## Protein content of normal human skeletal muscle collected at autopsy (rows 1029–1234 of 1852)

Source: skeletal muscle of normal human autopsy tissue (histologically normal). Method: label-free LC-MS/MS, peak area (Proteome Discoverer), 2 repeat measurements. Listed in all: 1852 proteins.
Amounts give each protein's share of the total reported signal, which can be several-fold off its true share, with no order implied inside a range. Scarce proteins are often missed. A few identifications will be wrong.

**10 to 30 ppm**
ACAD8 (Isobutyryl-CoA dehydrogenase, mitochondrial); ACADSB (Short/branched chain specific acyl-CoA dehydrogenase, mitochondrial); ACSL3 (Fatty acid CoA ligase Acsl3); ACTR3 (Actin-related protein 3); AFG3L2 (Mitochondrial inner membrane m-AAA protease component AFG3L2); AKAP1 (A-kinase anchor protein 1, mitochondrial); ALDH3A2 (Aldehyde dehydrogenase family 3 member A2); ANK3 (Ankyrin-3); ANXA11 (Annexin A11); ANXA3 (Annexin A3); ANXA7 (Annexin A7); APEX1 (DNA repair nuclease/redox regulator APEX1); APOD (Apolipoprotein D).
APPL1 (DCC-interacting protein 13-alpha); ARPC5L (Actin-related protein 2/3 complex subunit 5-like protein); ARPP19 (cAMP-regulated phosphoprotein 19); ASPA (Aspartoacylase); ATP1B4 (Protein ATP1B4); BCKDHB (2-oxoisovalerate dehydrogenase subunit beta, mitochondrial); CACNA1C (Voltage-dependent L-type calcium channel subunit alpha-1C); CACNB1 (Voltage-dependent L-type calcium channel subunit beta-1); CACNB3 (Voltage-dependent L-type calcium channel subunit beta-3); CACNB4 (Voltage-dependent L-type calcium channel subunit beta-4); CACYBP (Calcyclin-binding protein); CALU (Calumenin); CAPN1 (Calpain-1 catalytic subunit).
CAPZA1 (F-actin-capping protein subunit alpha-1); CARM1 (Histone-arginine methyltransferase CARM1); CARS2 (Probable cysteine--tRNA ligase, mitochondrial); CCS (Copper chaperone for superoxide dismutase); CCT5 (T-complex protein 1 subunit epsilon); CHCHD3 (MICOS complex subunit MIC19); CLEC3B (Tetranectin); CLIC5 (Chloride intracellular channel protein 5); COBL (Protein cordon-bleu); COL15A1 (Collagen alpha-1(XV) chain); COL1A2 (Collagen alpha-2(I) chain); COMP (Cartilage oligomeric matrix protein); COMT (Catechol O-methyltransferase).
CPPED1 (Serine/threonine-protein phosphatase CPPED1); CRIP2 (Cysteine-rich protein 2); CRYL1 (Lambda-crystallin homolog); CTSB (Cathepsin B); DARS1 (Aspartate--tRNA ligase, cytoplasmic); DCTPP1 (dCTP pyrophosphatase 1); DDX1 (ATP-dependent RNA helicase DDX1); DDX39A (ATP-dependent RNA helicase DDX39A); DDX3X (ATP-dependent RNA helicase DDX3X); DDX3Y (ATP-dependent RNA helicase DDX3Y); DHX9 (ATP-dependent RNA helicase A); DNM1L (Dynamin-1-like protein); DSTN (Destrin).
DYNLT3 (Dynein light chain Tctex-type 3); EIF2S3 (Eukaryotic translation initiation factor 2 subunit 3); EIF3A (Eukaryotic translation initiation factor 3 subunit A); EIF3E (Eukaryotic translation initiation factor 3 subunit E); EIF3L (Eukaryotic translation initiation factor 3 subunit L); EIF4B (Eukaryotic translation initiation factor 4B); EIF5 (Eukaryotic translation initiation factor 5); ENOPH1 (Enolase-phosphatase E1); ERP44 (Endoplasmic reticulum resident protein 44); FAM162A (Protein FAM162A); FARSB (Phenylalanine--tRNA ligase beta subunit); FECH (Ferrochelatase, mitochondrial); FN3K (Fructosamine-3-kinase).
FUBP1 (Far upstream element-binding protein 1); FXR1 (RNA-binding protein FXR1); FYCO1 (FYVE and coiled-coil domain-containing protein 1); GARS1 (Glycine--tRNA ligase); GGCT (Gamma-glutamylcyclotransferase); HDGF (Hepatoma-derived growth factor); HHATL (Protein-cysteine N-palmitoyltransferase HHAT-like protein); HINT3 (Adenosine 5'-monophosphoramidase HINT3); HSD17B10 (3-hydroxyacyl-CoA dehydrogenase type-2); HSPB3 (Heat shock protein beta-3); HSPB8 (Heat shock protein beta-8); IDE (Insulin-degrading enzyme); IDH3B (Isocitrate dehydrogenase [NAD] subunit beta, mitochondrial).
IGLV3-25 (Immunoglobulin lambda variable 3-25); ILF2 (Interleukin enhancer-binding factor 2); IMPDH2 (Inosine-5'-monophosphate dehydrogenase 2); IPO7 (Importin-7); ITGB1 (Integrin beta-1); ITIH1 (Inter-alpha-trypsin inhibitor heavy chain H1); JPH2 (Junctophilin-2); KARS1 (Lysine--tRNA ligase); KCTD12 (BTB/POZ domain-containing protein KCTD12); KIF5A (Kinesin heavy chain isoform 5A); KIF5B (Kinesin-1 heavy chain); KIF5C (Kinesin heavy chain isoform 5C); KTN1 (Kinectin).
LAMA2 (Laminin subunit alpha-2); LAMB2 (Laminin subunit beta-2); LAMP1 (Lysosome-associated membrane glycoprotein 1); LSM1 (U6 snRNA-associated Sm-like protein LSm1); LSM3 (U6 snRNA-associated Sm-like protein LSm3); LYPLAL1 (Lysophospholipase-like protein 1); MAP2K1 (Dual specificity mitogen-activated protein kinase kinase 1); MAP2K2 (Dual specificity mitogen-activated protein kinase kinase 2); MAPK1 (Mitogen-activated protein kinase 1); MAPK3 (Mitogen-activated protein kinase 3); MCCC2 (Methylcrotonoyl-CoA carboxylase beta chain, mitochondrial); MCU (Calcium uniporter protein, mitochondrial); MECR (Enoyl-[acyl-carrier-protein] reductase, mitochondrial).
METTL21C (Protein-lysine methyltransferase METTL21C); MGLL (Monoglyceride lipase); MLYCD (Malonyl-CoA decarboxylase, mitochondrial); MMUT (Methylmalonyl-CoA mutase, mitochondrial); MRPL12 (Large ribosomal subunit protein bL12m); MRPL44 (Large ribosomal subunit protein mL44); MRPS14 (Small ribosomal subunit protein uS14m); MYPN (Myopalladin); NAE1 (NEDD8-activating enzyme E1 regulatory subunit); NBEA (Neurobeachin); NDUFA11 (NADH dehydrogenase [ubiquinone] 1 alpha subcomplex subunit 11); NDUFAB1 (Acyl carrier protein, mitochondrial); NDUFB7 (NADH dehydrogenase [ubiquinone] 1 beta subcomplex subunit 7).
NIT2 (Omega-amidase NIT2); OPA1 (Dynamin-like GTPase OPA1, mitochondrial); PAFAH1B1 (Platelet-activating factor acetylhydrolase IB subunit beta); PCYT2 (Ethanolamine-phosphate cytidylyltransferase); PDPR (Pyruvate dehydrogenase phosphatase regulatory subunit, mitochondrial); PDXP (Chronophin); PEPD (Xaa-Pro dipeptidase); PFDN1 (Prefoldin subunit 1); PFDN6 (Prefoldin subunit 6); PGD (6-phosphogluconate dehydrogenase, decarboxylating); PHKA1 (Phosphorylase b kinase regulatory subunit alpha, skeletal muscle isoform); PICALM (Phosphatidylinositol-binding clathrin assembly protein); PITRM1 (Presequence protease, mitochondrial).
PKIA (cAMP-dependent protein kinase inhibitor alpha); PPIB (Peptidyl-prolyl cis-trans isomerase B); PPIF (Peptidyl-prolyl cis-trans isomerase F, mitochondrial); PRKRA (Interferon-inducible double-stranded RNA-dependent protein kinase activator A); PRMT5 (Protein arginine N-methyltransferase 5); PRXL2A (Peroxiredoxin-like 2A); PSMA2 (Proteasome subunit alpha type-2); PSMB1 (Proteasome subunit beta type-1); PSMB7 (Proteasome subunit beta type-7); PSMC1 (26S proteasome regulatory subunit 4); PSMC4 (26S proteasome regulatory subunit 6B); PSMC5 (26S proteasome regulatory subunit 8); PSMD6 (26S proteasome non-ATPase regulatory subunit 6).
PSMD9 (26S proteasome non-ATPase regulatory subunit 9); RAB21 (Ras-related protein Rab-21); RAB7A (Ras-related protein Rab-7a); RABEP1 (Rab GTPase-binding effector protein 1); RALY (RNA-binding protein Raly); RALYL (RNA-binding Raly-like protein); RARS1 (Arginine--tRNA ligase, cytoplasmic); RBP4 (Retinol-binding protein 4); RBX1 (E3 ubiquitin-protein ligase RBX1); RCN1 (Reticulocalbin-1); RHOB (Rho-related GTP-binding protein RhoB); RNF17 (RING finger protein 17); RPIA (Ribose-5-phosphate isomerase).
RPL10 (Large ribosomal subunit protein uL16); RPL13A (Large ribosomal subunit protein uL13); RPL14 (Large ribosomal subunit protein eL14); RPL28 (Large ribosomal subunit protein eL28); RPL9 (Large ribosomal subunit protein uL6); RPS15 (Small ribosomal subunit protein uS19); S100A13 (Protein S100-A13); SELENOW (Selenoprotein W); SEPTIN11 (Septin-11); SEPTIN14 (Septin-14); SEPTIN2 (Septin-2); SEPTIN6 (Septin-6); SEPTIN7 (Septin-7).
SEPTIN8 (Septin-8); SERPINB8 (Serpin B8); SERPINB9 (Serpin B9); SERPINF1 (Pigment epithelium-derived factor); SERPINI2 (Serpin I2); SETD7 (Histone-lysine N-methyltransferase SETD7); SFPQ (Splicing factor, proline- and glutamine-rich); SIRT2 (NAD-dependent protein deacetylase sirtuin-2); SIRT5 (NAD-dependent protein deacylase sirtuin-5, mitochondrial); SLIRP (SRA stem-loop-interacting RNA-binding protein, mitochondrial); SOD3 (Extracellular superoxide dismutase [Cu-Zn]); SORBS1 (Sorbin and SH3 domain-containing protein 1); SSB (Lupus La protein).
STAM (Signal transducing adapter molecule 1); STRAP (Serine-threonine kinase receptor-associated protein); STRN3 (Striatin-3); SYNPO (Synaptopodin); SYNPO2L (Synaptopodin 2-like protein); TAGLN2 (Transgelin-2); TARS3 (Threonine--tRNA ligase 2, cytoplasmic); TATDN1 (Deoxyribonuclease TATDN1); TBC1D9B (TBC1 domain family member 9B); TECR (Very-long-chain enoyl-CoA reductase); THBS1 (Thrombospondin-1); TMEM143 (Transmembrane protein 143); TPP2 (Tripeptidyl-peptidase 2).
TSN (Translin); TXNL1 (Thioredoxin-like protein 1); U2AF2 (Splicing factor U2AF 65 kDa subunit); UBQLN1 (Ubiquilin-1); UBQLN2 (Ubiquilin-2); UCHL3 (Ubiquitin carboxyl-terminal hydrolase isozyme L3); USO1 (General vesicular transport factor p115); USP47 (Ubiquitin carboxyl-terminal hydrolase 47); XRCC6 (X-ray repair cross-complementing protein 6); YBX2 (Y-box-binding protein 2); ZRANB3 (DNA annealing helicase and endonuclease ZRANB3).